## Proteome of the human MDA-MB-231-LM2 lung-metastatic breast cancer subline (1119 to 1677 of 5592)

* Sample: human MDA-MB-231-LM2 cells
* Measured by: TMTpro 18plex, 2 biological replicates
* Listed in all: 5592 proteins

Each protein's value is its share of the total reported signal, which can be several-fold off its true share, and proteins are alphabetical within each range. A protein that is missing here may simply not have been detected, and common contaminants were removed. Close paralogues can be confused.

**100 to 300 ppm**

| gene name | name |
| --- | --- |
| AAAS | Aladin |
| AACS | Acetoacetyl-CoA synthetase |
| AARSD1 | Alanyl-tRNA editing protein Aarsd1 |
| ACAD9 | Complex I assembly factor ACAD9, mitochondrial |
| ACAP2 | Arf-GAP with coiled-coil, ANK repeat and PH domain-containing protein 2 |
| ACAT1 | Acetyl-CoA acetyltransferase, mitochondrial |
| ACAT2 | Acetyl-CoA acetyltransferase, cytosolic |
| ACOT9 | Acyl-coenzyme A thioesterase 9, mitochondrial |
| ACOX1 | Peroxisomal acyl-coenzyme A oxidase 1 |
| ACTA1 | Actin, alpha skeletal muscle |
| ACTR10 | Actin-related protein 10 |
| ADGRE5 | Adhesion G protein-coupled receptor E5 |
| ADPGK | ADP-dependent glucokinase |
| AFDN | Afadin |
| AGK | Acylglycerol kinase, mitochondrial |
| AGO2 | Protein argonaute-2 |
| AGPS | Alkyldihydroxyacetonephosphate synthase, peroxisomal |
| AIMP2 | Aminoacyl tRNA synthase complex-interacting multifunctional protein 2 |
| AKAP13 | A-kinase anchor protein 13 |
| AKAP9 | A-kinase anchor protein 9 |
| ALCAM | CD166 antigen |
| ALDH1B1 | Aldehyde dehydrogenase X, mitochondrial |
| ALDH6A1 | Methylmalonate-semialdehyde/malonate-semialdehyde dehydrogenase [acylating], mitochondrial |
| ANAPC1 | Anaphase-promoting complex subunit 1 |
| ANKRD28 | Serine/threonine-protein phosphatase 6 regulatory ankyrin repeat subunit A |
| ANP32E | Acidic leucine-rich nuclear phosphoprotein 32 family member E |
| ANXA4 | Annexin A4 |
| ANXA7 | Annexin A7 |
| AP1M1 | AP-1 complex subunit mu-1 |
| APRT | Adenine phosphoribosyltransferase |
| ARFGAP1 | ADP-ribosylation factor GTPase-activating protein 1 |
| ARFGAP3 | ADP-ribosylation factor GTPase-activating protein 3 |
| ARFGEF1 | Brefeldin A-inhibited guanine nucleotide-exchange protein 1 |
| ARFGEF3 | Brefeldin A-inhibited guanine nucleotide-exchange protein 3 |
| ARHGAP17 | Rho GTPase-activating protein 17 |
| ARHGDIA | Rho GDP-dissociation inhibitor 1 |
| ARHGEF10 | Rho guanine nucleotide exchange factor 10 |
| ARL2 | ADP-ribosylation factor-like protein 2 |
| ARL3 | ADP-ribosylation factor-like protein 3 |
| ARMC6 | Armadillo repeat-containing protein 6 |
| ARPC4 | Actin-related protein 2/3 complex subunit 4 |
| ARPC5 | Actin-related protein 2/3 complex subunit 5 |
| ASPH | Aspartyl/asparaginyl beta-hydroxylase |
| ASS1 | Argininosuccinate synthase |
| ATAD1 | Outer mitochondrial transmembrane helix translocase |
| ATG7 | Ubiquitin-like modifier-activating enzyme ATG7 |
| ATP1B3 | Sodium/potassium-transporting ATPase subunit beta-3 |
| ATP5F1C | ATP synthase F(1) complex subunit gamma, mitochondrial |
| ATP5PD | ATP synthase peripheral stalk subunit d, mitochondrial |
| ATP6V1A | V-type proton ATPase catalytic subunit A |
| ATP6V1E1 | V-type proton ATPase subunit E 1 |
| ATRX | Transcriptional regulator ATRX |
| ATXN2L | Ataxin-2-like protein |
| BANF1 | Barrier-to-autointegration factor |
| BAZ1A | Bromodomain adjacent to zinc finger domain protein 1A |
| BCAR3 | Breast cancer anti-estrogen resistance protein 3 |
| BCAT1 | Branched-chain-amino-acid aminotransferase, cytosolic |
| BCAT2 | Branched-chain-amino-acid aminotransferase, mitochondrial |
| BID | BH3-interacting domain death agonist |
| BLMH | Bleomycin hydrolase |
| BLTP2 | Bridge-like lipid transfer protein family member 2 |
| BLVRA | Biliverdin reductase A |
| BOP1 | Ribosome biogenesis protein BOP1 |
| BPNT1 | 3'(2'),5'-bisphosphate nucleotidase 1 |
| BRAT1 | Integrator complex assembly factor BRAT1 |
| C2CD5 | C2 domain-containing protein 5 |
| CACYBP | Calcyclin-binding protein |
| CALM3 | Calmodulin-3 |
| CAPZB | F-actin-capping protein subunit beta |
| CARM1 | Histone-arginine methyltransferase CARM1 |
| CASK | Peripheral plasma membrane protein CASK |
| CAVIN3 | Caveolae-associated protein 3 |
| CBFB | Core-binding factor subunit beta |
| CBR1 | Carbonyl reductase [NADPH] 1 |
| CBR3 | Carbonyl reductase [NADPH] 3 |
| CCDC47 | PAT complex subunit CCDC47 |
| CCDC6 | Coiled-coil domain-containing protein 6 |
| CDC16 | Cell division cycle protein 16 homolog |
| CDC23 | Cell division cycle protein 23 homolog |
| CDC27 | Cell division cycle protein 27 homolog |
| CDC37 | Hsp90 co-chaperone Cdc37 |
| CDCP1 | CUB domain-containing protein 1 |
| CDK5 | Cyclin-dependent kinase 5 |
| CDKN2AIP | CDKN2A-interacting protein |
| CELF1 | CUGBP Elav-like family member 1 |
| CHMP4B | Charged multivesicular body protein 4b |
| CHORDC1 | Cysteine and histidine-rich domain-containing protein 1 |
| CHP1 | Calcineurin B homologous protein 1 |
| CHTF18 | Chromosome transmission fidelity protein 18 homolog |
| CISD2 | CDGSH iron-sulfur domain-containing protein 2 |
| CNOT9 | CCR4-NOT transcription complex subunit 9 |
| CNP | 2',3'-cyclic-nucleotide 3'-phosphodiesterase |
| COG1 | Conserved oligomeric Golgi complex subunit 1 |
| COLGALT1 | Procollagen galactosyltransferase 1 |
| COMT | Catechol O-methyltransferase |
| COPS5 | COP9 signalosome complex subunit 5 |
| COPS6 | COP9 signalosome complex subunit 6 |
| CORO7 | Coronin-7 |
| COTL1 | Coactosin-like protein |
| COX5B | Cytochrome c oxidase subunit 5B, mitochondrial |
| CPNE3 | Copine-3 |
| CPSF1 | Cleavage and polyadenylation specificity factor subunit 1 |
| CPSF2 | Cleavage and polyadenylation specificity factor subunit 2 |
| CPSF6 | Cleavage and polyadenylation specificity factor subunit 6 |
| CPSF7 | Cleavage and polyadenylation specificity factor subunit 7 |
| CRYBG1 | Beta/gamma crystallin domain-containing protein 1 |
| CRYZ | Quinone oxidoreductase |
| CSNK2A1 | Casein kinase II subunit alpha |
| CTPS1 | CTP synthase 1 |
| CTR9 | RNA polymerase-associated protein CTR9 homolog |
| CUL4A | Cullin-4A |
| CWF19L1 | CWF19-like protein 1 |
| CYB5R1 | NADH-cytochrome b5 reductase 1 |
| CYCS | Cytochrome c |
| CYFIP1 | Cytoplasmic FMR1-interacting protein 1 |
| CYP51A1 | Lanosterol 14-alpha demethylase |
| DBN1 | Drebrin |
| DCTD | Deoxycytidylate deaminase |
| DCUN1D1 | DCN1-like protein 1 |
| DDAH1 | N(G),N(G)-dimethylarginine dimethylaminohydrolase 1 |
| DDX39A | ATP-dependent RNA helicase DDX39A |
| DDX39B | Spliceosome RNA helicase DDX39B |
| DDX41 | Probable ATP-dependent RNA helicase DDX41 |
| DERA | Deoxyribose-phosphate aldolase |
| DHPS | Deoxyhypusine synthase |
| DIAPH2 | Protein diaphanous homolog 2 |
| DICER1 | Endoribonuclease Dicer |
| DNAAF5 | Dynein axonemal assembly factor 5 |
| DNAJC9 | DnaJ homolog subfamily C member 9 |
| DNPEP | Aspartyl aminopeptidase |
| DNTTIP2 | Deoxynucleotidyltransferase terminal-interacting protein 2 |
| DOCK7 | Dedicator of cytokinesis protein 7 |
| DRAP1 | Dr1-associated corepressor |
| DUT | Deoxyuridine 5'-triphosphate nucleotidohydrolase, mitochondrial |
| DYNC1I2 | Cytoplasmic dynein 1 intermediate chain 2 |
| ECH1 | Delta(3,5)-Delta(2,4)-dienoyl-CoA isomerase, mitochondrial |
| EEF1A2 | Elongation factor 1-alpha 2 |
| EEF1E1 | Eukaryotic translation elongation factor 1 epsilon-1 |
| EHD2 | EH domain-containing protein 2 |
| EIF2S3 | Eukaryotic translation initiation factor 2 subunit 3 |
| EIF4A2 | Eukaryotic initiation factor 4A-II |
| ELAVL1 | ELAV-like protein 1 |
| ENO2 | Gamma-enolase |
| ERC1 | ELKS/Rab6-interacting/CAST family member 1 |
| ERI3 | ERI1 exoribonuclease 3 |
| ERP44 | Endoplasmic reticulum resident protein 44 |
| ESD | S-formylglutathione hydrolase |
| ESPL1 | Separin |
| EXOC1 | Exocyst complex component 1 |
| EXOC8 | Exocyst complex component 8 |
| EXOSC2 | Exosome complex component RRP4 |
| FAH | Fumarylacetoacetase |
| FAHD2A | Oxaloacetate tautomerase FAHD2A, mitochondrial |
| FAM83H | Protein FAM83H |
| FASTKD5 | FAST kinase domain-containing protein 5, mitochondrial |
| FBL | rRNA 2'-O-methyltransferase fibrillarin |
| FCHO2 | F-BAR domain only protein 2 |
| FDPS | Farnesyl pyrophosphate synthase |
| FHOD1 | FH1/FH2 domain-containing protein 1 |
| FIP1L1 | Pre-mRNA 3'-end-processing factor FIP1 |
| FKBP8 | Peptidyl-prolyl cis-trans isomerase FKBP8 |
| FOSL1 | Fos-related antigen 1 |
| FUBP1 | Far upstream element-binding protein 1 |
| GAK | Cyclin-G-associated kinase |
| GALNT2 | Polypeptide N-acetylgalactosaminyltransferase 2 |
| GATAD2A | Transcriptional repressor p66-alpha |
| GBP1 | Guanylate-binding protein 1 |
| GFM1 | Elongation factor G, mitochondrial |
| GGCT | Gamma-glutamylcyclotransferase |
| GLMN | Glomulin |
| GLRX3 | Glutaredoxin-3 |
| GLS | Glutaminase kidney isoform, mitochondrial |
| GLYR1 | Cytokine-like nuclear factor N-PAC |
| GNA11 | Guanine nucleotide-binding protein subunit alpha-11 |
| GNA13 | Guanine nucleotide-binding protein subunit alpha-13 |
| GNL1 | Guanine nucleotide-binding protein-like 1 |
| GOLGA2 | Golgin subfamily A member 2 |
| GOPC | Golgi-associated PDZ and coiled-coil motif-containing protein |
| GPD1L | Glycerol-3-phosphate dehydrogenase 1-like protein |
| GPHN | Gephyrin |
| GPS1 | COP9 signalosome complex subunit 1 |
| GSDME | Gasdermin-E |
| GSN | Gelsolin |
| GTF2H4 | General transcription factor IIH subunit 4 |
| GTPBP10 | GTP-binding protein 10 |
| HACD3 | Very-long-chain (3R)-3-hydroxyacyl-CoA dehydratase 3 |
| HADH | Hydroxyacyl-coenzyme A dehydrogenase, mitochondrial |
| HDGF | Hepatoma-derived growth factor |
| HIP1R | Huntingtin-interacting protein 1-related protein |
| HMGB1 | High mobility group protein B1 |
| HMGN1 | Non-histone chromosomal protein HMG-14 |
| HNRNPA0 | Heterogeneous nuclear ribonucleoprotein A0 |
| HNRNPH1 | Heterogeneous nuclear ribonucleoprotein H |
| HSD17B12 | Very-long-chain 3-oxoacyl-CoA reductase |
| HSPA13 | Heat shock 70 kDa protein 13 |
| HSPB1 | Heat shock protein beta-1 |
| HTATSF1 | 17S U2 SnRNP complex component HTATSF1 |
| IDH1 | Isocitrate dehydrogenase [NADP] cytoplasmic |
| IDH3A | Isocitrate dehydrogenase [NAD] subunit alpha, mitochondrial |
| IDH3B | Isocitrate dehydrogenase [NAD] subunit beta, mitochondrial |
| IFI16 | Gamma-interferon-inducible protein 16 |
| IFI35 | Interferon-induced 35 kDa protein |
| IFIT5 | Interferon-induced protein with tetratricopeptide repeats 5 |
| IK | Protein Red |
| ILK | Scaffold protein ILK |
| INTS13 | Integrator complex subunit 13 |
| INTS7 | Integrator complex subunit 7 |
| IPO11 | Importin-11 |
| IPO8 | Importin-8 |
| ITCH | E3 ubiquitin-protein ligase Itchy homolog |
| ITGAV | Integrin alpha-V |
| ITPRID2 | Protein ITPRID2 |
| JUP | Junction plakoglobin |
| KDM1A | Lysine-specific histone demethylase 1A |
| KDM2A | Lysine-specific demethylase 2A |
| KDM3B | Lysine-specific demethylase 3B |
| KEAP1 | Kelch-like ECH-associated protein 1 |
| KIF13B | Kinesin-like protein KIF13B |
| KIF23 | Kinesin-like protein KIF23 |
| KLC1 | Kinesin light chain 1 |
| KRR1 | KRR1 small subunit processome component homolog |
| LAMC1 | Laminin subunit gamma-1 |
| LAMP2 | Lysosome-associated membrane glycoprotein 2 |
| LASP1 | LIM and SH3 domain protein 1 |
| LBR | Delta(14)-sterol reductase LBR |
| LEMD3 | Inner nuclear membrane protein Man1 |
| LIG1 | DNA ligase 1 |
| LIG3 | DNA ligase 3 |
| LMAN2 | Vesicular integral-membrane protein VIP36 |
| LMO7 | LIM domain only protein 7 |
| LRRFIP1 | Leucine-rich repeat flightless-interacting protein 1 |
| LUC7L3 | Luc7-like protein 3 |
| LYAR | Cell growth-regulating nucleolar protein |
| MAGOH | Protein mago nashi homolog |
| MANF | Mesencephalic astrocyte-derived neurotrophic factor |
| MAP1S | Microtubule-associated protein 1S |
| MAP3K7 | Mitogen-activated protein kinase kinase kinase 7 |
| MAT2B | Methionine adenosyltransferase 2 subunit beta |
| MAVS | Mitochondrial antiviral-signaling protein |
| MCCC2 | Methylcrotonoyl-CoA carboxylase beta chain, mitochondrial |
| MDC1 | Mediator of DNA damage checkpoint protein 1 |
| ME1 | NADP-dependent malic enzyme |
| MED1 | Mediator of RNA polymerase II transcription subunit 1 |
| MED23 | Mediator of RNA polymerase II transcription subunit 23 |
| MED24 | Mediator of RNA polymerase II transcription subunit 24 |
| MESD | LRP chaperone MESD |
| METAP2 | Methionine aminopeptidase 2 |
| METTL3 | N(6)-adenosine-methyltransferase catalytic subunit METTL3 |
| MFN1 | Mitofusin-1 |
| MICAL2 | [F-actin]-monooxygenase MICAL2 |
| MLEC | Malectin |
| MOB1B | MOB kinase activator 1B |
| MOGS | Mannosyl-oligosaccharide glucosidase |
| MORC2 | ATPase MORC2 |
| MPI | Mannose-6-phosphate isomerase |
| MRPL1 | Large ribosomal subunit protein uL1m |
| MRTO4 | mRNA turnover protein 4 homolog |
| MTCH2 | Mitochondrial carrier homolog 2 |
| MTDH | Protein LYRIC |
| MTMR12 | Myotubularin-related protein 12 |
| MTPAP | Poly(A) RNA polymerase, mitochondrial |
| MTPN | Myotrophin |
| MYG1 | MYG1 exonuclease |
| MYH14 | Myosin-14 |
| NAA25 | N-alpha-acetyltransferase 25, NatB auxiliary subunit |
| NAE1 | NEDD8-activating enzyme E1 regulatory subunit |
| NAPG | Gamma-soluble NSF attachment protein |
| NCAPG2 | Condensin-2 complex subunit G2 |
| NCSTN | Nicastrin |
| NDC1 | Nucleoporin NDC1 |
| NDC80 | Kinetochore protein NDC80 homolog |
| NDUFV1 | NADH dehydrogenase [ubiquinone] flavoprotein 1, mitochondrial |
| NDUFV2 | NADH dehydrogenase [ubiquinone] flavoprotein 2, mitochondrial |
| NEK9 | Serine/threonine-protein kinase Nek9 |
| NFKB1 | Nuclear factor NF-kappa-B p105 subunit |
| NIFK | MKI67 FHA domain-interacting nucleolar phosphoprotein |
| NIPBL | Nipped-B-like protein |
| NIT2 | Omega-amidase NIT2 |
| NKRF | NF-kappa-B-repressing factor |
| NMD3 | 60S ribosomal export protein NMD3 |
| NMT1 | Glycylpeptide N-tetradecanoyltransferase 1 |
| NOL6 | Nucleolar protein 6 |
| NPLOC4 | Nuclear protein localization protein 4 homolog |
| NUDT2 | Bis(5'-nucleosyl)-tetraphosphatase [asymmetrical] |
| NUFIP2 | FMR1-interacting protein NUFIP2 |
| NUP210 | Nuclear pore membrane glycoprotein 210 |
| NUP50 | Nuclear pore complex protein Nup50 |
| NUP54 | Nucleoporin p54 |
| NVL | Nuclear valosin-containing protein-like |
| ORC3 | Origin recognition complex subunit 3 |
| ORC5 | Origin recognition complex subunit 5 |
| OXCT1 | Succinyl-CoA:3-ketoacid coenzyme A transferase 1, mitochondrial |
| PALLD | Palladin |
| PANK4 | 4'-phosphopantetheine phosphatase |
| PATL1 | Protein PAT1 homolog 1 |
| PBDC1 | Protein PBDC1 |
| PCMT1 | Protein-L-isoaspartate(D-aspartate) O-methyltransferase |
| PCNP | PEST proteolytic signal-containing nuclear protein |
| PDAP1 | 28 kDa heat- and acid-stable phosphoprotein |
| PDCD4 | Programmed cell death protein 4 |
| PDHB | Pyruvate dehydrogenase E1 component subunit beta, mitochondrial |
| PDK3 | [Pyruvate dehydrogenase (acetyl-transferring)] kinase isozyme 3, mitochondrial |
| PDLIM7 | PDZ and LIM domain protein 7 |
| PEA15 | Astrocytic phosphoprotein PEA-15 |
| PELP1 | Proline-, glutamic acid- and leucine-rich protein 1 |
| PES1 | Pescadillo homolog |
| PFDN5 | Prefoldin subunit 5 |
| PFDN6 | Prefoldin subunit 6 |
| PGP | Glycerol-3-phosphate phosphatase |
| PGRMC1 | Membrane-associated progesterone receptor component 1 |
| PHAX | Phosphorylated adapter RNA export protein |
| PHC2 | Polyhomeotic-like protein 2 |
| PHIP | PH-interacting protein |
| PITPNB | Phosphatidylinositol transfer protein beta isoform |
| PLCB3 | 1-phosphatidylinositol 4,5-bisphosphate phosphodiesterase beta-3 |
| PLOD1 | Procollagen-lysine,2-oxoglutarate 5-dioxygenase 1 |
| PLOD3 | Multifunctional procollagen lysine hydroxylase and glycosyltransferase LH3 |
| PMPCA | Mitochondrial-processing peptidase subunit alpha |
| PNO1 | RNA-binding protein PNO1 |
| PODXL | Podocalyxin |
| POGLUT3 | Protein O-glucosyltransferase 3 |
| POLD3 | DNA polymerase delta subunit 3 |
| POLR3E | DNA-directed RNA polymerase III subunit RPC5 |
| POP1 | Ribonucleases P/MRP protein subunit POP1 |
| PPA2 | Inorganic pyrophosphatase 2, mitochondrial |
| PPFIBP1 | Liprin-beta-1 |
| PPIH | Peptidyl-prolyl cis-trans isomerase H |
| PPIP5K2 | Inositol hexakisphosphate and diphosphoinositol-pentakisphosphate kinase 2 |
| PPP1R18 | Phostensin |
| PPP2R1B | Serine/threonine-protein phosphatase 2A 65 kDa regulatory subunit A beta isoform |
| PPP2R2A | Serine/threonine-protein phosphatase 2A 55 kDa regulatory subunit B alpha isoform |
| PPP3R1 | Calcineurin subunit B type 1 |
| PRIM1 | DNA primase small subunit |
| PRP4K | Serine/threonine-protein kinase PRP4 homolog |
| PRPF31 | U4/U6 small nuclear ribonucleoprotein Prp31 |
| PRPF40A | Pre-mRNA-processing factor 40 homolog A |
| PSMA2 | Proteasome subunit alpha type-2 |
| PSMA3 | Proteasome subunit alpha type-3 |
| PSMB1 | Proteasome subunit beta type-1 |
| PSMB2 | Proteasome subunit beta type-2 |
| PSMB3 | Proteasome subunit beta type-3 |
| PSMB4 | Proteasome subunit beta type-4 |
| PSMB5 | Proteasome subunit beta type-5 |
| PSMG2 | Proteasome assembly chaperone 2 |
| PSPC1 | Paraspeckle component 1 |
| PTGES2 | Prostaglandin E synthase 2 |
| PTK2 | Focal adhesion kinase 1 |
| PTK7 | Inactive tyrosine-protein kinase 7 |
| PTPN11 | Tyrosine-protein phosphatase non-receptor type 11 |
| PTPN14 | Tyrosine-protein phosphatase non-receptor type 14 |
| PTPRE | Receptor-type tyrosine-protein phosphatase epsilon |
| PUM1 | Pumilio homolog 1 |
| PURA | Transcriptional activator protein Pur-alpha |
| PUS7 | Pseudouridylate synthase 7 homolog |
| PXN | Paxillin |
| QKI | KH domain-containing RNA-binding protein QKI |
| QRICH1 | Transcriptional regulator QRICH1 |
| RAB10 | Ras-related protein Rab-10 |
| RAB18 | Ras-related protein Rab-18 |
| RAB3GAP1 | Rab3 GTPase-activating protein catalytic subunit |
| RAB5A | Ras-related protein Rab-5A |
| RAB5C | Ras-related protein Rab-5C |
| RAB8A | Ras-related protein Rab-8A |
| RABGGTA | Geranylgeranyl transferase type-2 subunit alpha |
| RAC1 | Ras-related C3 botulinum toxin substrate 1 |
| RACGAP1 | Rac GTPase-activating protein 1 |
| RAD21 | Double-strand-break repair protein rad21 homolog |
| RAD23B | UV excision repair protein RAD23 homolog B |
| RAD50 | DNA repair protein RAD50 |
| RAE1 | mRNA export factor RAE1 |
| RAI14 | Ankycorbin |
| RALY | RNA-binding protein Raly |
| RANBP3 | Ran-binding protein 3 |
| RAP1B | Ras-related protein Rap-1b |
| RAPGEF6 | Rap guanine nucleotide exchange factor 6 |
| RBM14 | RNA-binding protein 14 |
| RBM17 | Splicing factor 45 |
| RBM19 | Probable RNA-binding protein 19 |
| RBM27 | RNA-binding protein 27 |
| RBM39 | RNA-binding protein 39 |
| RCC2 | Protein RCC2 |
| RCN1 | Reticulocalbin-1 |
| RDH11 | Retinol dehydrogenase 11 |
| RDX | Radixin |
| REXO2 | Oligoribonuclease, mitochondrial |
| RFC1 | Replication factor C subunit 1 |
| RIGI | Antiviral innate immune response receptor RIG-I |
| RMDN1 | Regulator of microtubule dynamics protein 1 |
| RNF214 | RING finger protein 214 |
| RNF40 | E3 ubiquitin-protein ligase BRE1B |
| RPL19 | Large ribosomal subunit protein eL19 |
| RPL21 | Large ribosomal subunit protein eL21 |
| RPL26 | Large ribosomal subunit protein uL24 |
| RPL27 | Large ribosomal subunit protein eL27 |
| RPL30 | Large ribosomal subunit protein eL30 |
| RPL32 | Large ribosomal subunit protein eL32 |
| RPL34 | Large ribosomal subunit protein eL34 |
| RPL35 | Large ribosomal subunit protein uL29 |
| RPL35A | Large ribosomal subunit protein eL33 |
| RPL36 | Large ribosomal subunit protein eL36 |
| RPP38 | Ribonuclease P protein subunit p38 |
| RPS24 | Small ribosomal subunit protein eS24 |
| RRM2 | Ribonucleoside-diphosphate reductase subunit M2 |
| RRP15 | RRP15-like protein |
| RRP9 | U3 small nucleolar RNA-interacting protein 2 |
| RTF1 | RNA polymerase-associated protein RTF1 homolog |
| RTN4 | Reticulon-4 |
| RTRAF | RNA transcription, translation and transport factor protein |
| S100A6 | Protein S100-A6 |
| SACS | Sacsin |
| SAE1 | SUMO-activating enzyme subunit 1 |
| SART3 | Spliceosome associated factor 3, U4/U6 recycling protein |
| SCRIB | Protein scribble homolog |
| SCRN1 | Secernin-1 |
| SCYL2 | SCY1-like protein 2 |
| SDHA | Succinate dehydrogenase [ubiquinone] flavoprotein subunit, mitochondrial |
| SEC23A | Protein transport protein Sec23A |
| SEC23IP | SEC23-interacting protein |
| SEC24A | Protein transport protein Sec24A |
| SEC61A1 | Protein transport protein Sec61 subunit alpha isoform 1 |
| SEC63 | Translocation protein SEC63 homolog |
| SEPTIN7 | Septin-7 |
| SERPINB6 | Serpin B6 |
| SF3A2 | Splicing factor 3A subunit 2 |
| SGPL1 | Sphingosine-1-phosphate lyase 1 |
| SH3BGRL | Adapter SH3BGRL |
| SH3GL1 | Endophilin-A2 |
| SHMT1 | Serine hydroxymethyltransferase, cytosolic |
| SHOC2 | Leucine-rich repeat protein SHOC-2 |
| SHTN1 | Shootin-1 |
| SKIC2 | Superkiller complex protein 2 |
| SKIC8 | Superkiller complex protein 8 |
| SLC25A13 | Electrogenic aspartate/glutamate antiporter SLC25A13, mitochondrial |
| SLC25A22 | Mitochondrial glutamate carrier 1 |
| SLC25A6 | ADP/ATP translocase 3 |
| SLC4A1AP | Kanadaptin |
| SLFN5 | Schlafen family member 5 |
| SLIRP | SRA stem-loop-interacting RNA-binding protein, mitochondrial |
| SMARCA1 | SWI/SNF-related matrix-associated actin-dependent regulator of chromatin subfamily A member 1 |
| SMARCC1 | SWI/SNF complex subunit SMARCC1 |
| SMC5 | Structural maintenance of chromosomes protein 5 |
| SMG5 | Nonsense-mediated mRNA decay factor SMG5 |
| SMS | Spermine synthase |
| SNRNP70 | U1 small nuclear ribonucleoprotein 70 kDa |
| SNRPA1 | U2 small nuclear ribonucleoprotein A' |
| SNRPB | Small nuclear ribonucleoprotein-associated proteins B and B' |
| SNRPD3 | Small nuclear ribonucleoprotein Sm D3 |
| SNRPG | Small nuclear ribonucleoprotein G |
| SNX2 | Sorting nexin-2 |
| SNX3 | Sorting nexin-3 |
| SNX6 | Sorting nexin-6 |
| SOAT1 | Sterol O-acyltransferase 1 |
| SON | Protein SON |
| SORD | Sorbitol dehydrogenase |
| SPART | Spartin |
| SPC25 | Kinetochore protein Spc25 |
| SPTLC1 | Serine palmitoyltransferase 1 |
| SQOR | Sulfide:quinone oxidoreductase, mitochondrial |
| SRGAP2 | SLIT-ROBO Rho GTPase-activating protein 2 |
| SRI | Sorcin |
| SRM | Spermidine synthase |
| SRP9 | Signal recognition particle 9 kDa protein |
| SRPK1 | SRSF protein kinase 1 |
| STAMBPL1 | AMSH-like protease |
| STMN1 | Stathmin |
| STRBP | Spermatid perinuclear RNA-binding protein |
| STT3A | Dolichyl-diphosphooligosaccharide--protein glycosyltransferase subunit STT3A |
| STT3B | Dolichyl-diphosphooligosaccharide--protein glycosyltransferase subunit STT3B |
| STXBP1 | Syntaxin-binding protein 1 |
| STXBP3 | Syntaxin-binding protein 3 |
| SUCLA2 | Succinate--CoA ligase [ADP-forming] subunit beta, mitochondrial |
| SUCLG1 | Succinate--CoA ligase [ADP/GDP-forming] subunit alpha, mitochondrial |
| SUN1 | SUN domain-containing protein 1 |
| TACC1 | Transforming acidic coiled-coil-containing protein 1 |
| TBC1D13 | TBC1 domain family member 13 |
| TBC1D9B | TBC1 domain family member 9B |
| TBL1XR1 | F-box-like/WD repeat-containing protein TBL1XR1 |
| TCAF1 | TRPM8 channel-associated factor 1 |
| TELO2 | Telomere length regulation protein TEL2 homolog |
| TES | Testin |
| TEX10 | Testis-expressed protein 10 |
| TFAM | Transcription factor A, mitochondrial |
| TFIP11 | Tuftelin-interacting protein 11 |
| THOC1 | THO complex subunit 1 |
| THOC3 | THO complex subunit 3 |
| THUMPD1 | THUMP domain-containing protein 1 |
| TJP1 | Tight junction protein 1 |
| TKFC | Triokinase/FMN cyclase |
| TM9SF3 | Transmembrane 9 superfamily member 3 |
| TMBIM6 | Bax inhibitor 1 |
| TMEM43 | Transmembrane protein 43 |
| TMX3 | Protein disulfide-isomerase TMX3 |
| TNPO2 | Transportin-2 |
| TNPO3 | Transportin-3 |
| TOMM22 | Mitochondrial import receptor subunit TOM22 homolog |
| TOMM40 | Mitochondrial import receptor subunit TOM40 homolog |
| TPD52 | Tumor protein D52 |
| TPD52L2 | Tumor protein D54 |
| TRAPPC11 | Trafficking protein particle complex subunit 11 |
| TRIO | Triple functional domain protein |
| TRIP13 | Pachytene checkpoint protein 2 homolog |
| TRMT5 | tRNA (guanine(37)-N(1))-methyltransferase |
| TRMT6 | tRNA (adenine(58)-N(1))-methyltransferase non-catalytic subunit TRM6 |
| TRNT1 | CCA tRNA nucleotidyltransferase 1, mitochondrial |
| TSNAX | Translin-associated protein X |
| TTC1 | Tetratricopeptide repeat protein 1 |
| TTK | Dual specificity protein kinase TTK |
| TUBGCP3 | Gamma-tubulin complex component 3 |
| TXNDC12 | Thioredoxin domain-containing protein 12 |
| UACA | Uveal autoantigen with coiled-coil domains and ankyrin repeats |
| UAP1L1 | UDP-N-acetylhexosamine pyrophosphorylase-like protein 1 |
| UBA3 | NEDD8-activating enzyme E1 catalytic subunit |
| UBE2L3 | Ubiquitin-conjugating enzyme E2 L3 |
| UBE2M | NEDD8-conjugating enzyme Ubc12 |
| UBE2N | Ubiquitin-conjugating enzyme E2 N |
| UBE2S | Ubiquitin-conjugating enzyme E2 S |
| UBE3A | Ubiquitin-protein ligase E3A |
| UBE3B | Ubiquitin-protein ligase E3B |
| UBE4A | Ubiquitin conjugation factor E4 A |
| UBLCP1 | Ubiquitin-like domain-containing CTD phosphatase 1 |
| UBR2 | E3 ubiquitin-protein ligase UBR2 |
| UCHL5 | Ubiquitin carboxyl-terminal hydrolase isozyme L5 |
| UFD1 | Ubiquitin recognition factor in ER-associated degradation protein 1 |
| UFL1 | E3 UFM1-protein ligase 1 |
| UGDH | UDP-glucose 6-dehydrogenase |
| UHRF1 | E3 ubiquitin-protein ligase UHRF1 |
| UNC13B | Protein unc-13 homolog B |
| UQCRC1 | Cytochrome b-c1 complex subunit 1, mitochondrial |
| UQCRFS1 | Cytochrome b-c1 complex subunit Rieske, mitochondrial |
| URB1 | Nucleolar pre-ribosomal-associated protein 1 |
| USP10 | Ubiquitin carboxyl-terminal hydrolase 10 |
| USP19 | Ubiquitin carboxyl-terminal hydrolase 19 |
| USP39 | Ubiquitin carboxyl-terminal hydrolase 39 |
| USP47 | Ubiquitin carboxyl-terminal hydrolase 47 |
| UTP4 | U3 small nucleolar RNA-associated protein 4 homolog |
| VAPA | Vesicle-associated membrane protein-associated protein A |
| VASP | Vasodilator-stimulated phosphoprotein |
| VAT1 | Synaptic vesicle membrane protein VAT-1 homolog |
| VPS13A | Intermembrane lipid transfer protein VPS13A |
| VPS29 | Vacuolar protein sorting-associated protein 29 |
| VPS50 | Syndetin |
| VPS53 | Vacuolar protein sorting-associated protein 53 homolog |
| VRK1 | Serine/threonine-protein kinase VRK1 |
| VWA8 | von Willebrand factor A domain-containing protein 8 |
| WAPL | Wings apart-like protein homolog |
| WASHC5 | WASH complex subunit 5 |
| WDR43 | WD repeat-containing protein 43 |
| WDR6 | tRNA (34-2'-O)-methyltransferase regulator WDR6 |
| WNK1 | Serine/threonine-protein kinase WNK1 |
| WRNIP1 | ATPase WRNIP1 |
| XAB2 | Pre-mRNA-splicing factor SYF1 |
| XPNPEP1 | Xaa-Pro aminopeptidase 1 |
| XPO4 | Exportin-4 |
| YME1L1 | ATP-dependent zinc metalloprotease YME1L1 |
| YWHAB | 14-3-3 protein beta/alpha |
| ZMPSTE24 | CAAX prenyl protease 1 homolog |
| ZNF622 | Cytoplasmic 60S subunit biogenesis factor ZNF622 |
| ZPR1 | Zinc finger protein ZPR1 |
| ZW10 | Centromere/kinetochore protein zw10 homolog |